== CPQ – Carboxypeptidase Q in Canis lupus ==

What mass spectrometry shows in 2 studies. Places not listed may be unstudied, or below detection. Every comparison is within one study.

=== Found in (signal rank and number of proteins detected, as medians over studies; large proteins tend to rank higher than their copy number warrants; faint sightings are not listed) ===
- cerebrospinal fluid [rank 660 of 1000 (1 study)]

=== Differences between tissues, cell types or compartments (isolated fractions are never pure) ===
- pooled cerebrospinal fluid from dogs; SEC fraction 3 vs SEC fraction 4: 4x lower (n=3)
- pooled cerebrospinal fluid from dogs; SEC fraction 3 vs SEC fraction 5: 3.4x lower (n=3)
- gastrointestinal mucus from dogs; duodenum vs stomach: quantified only in Stomach (n=2)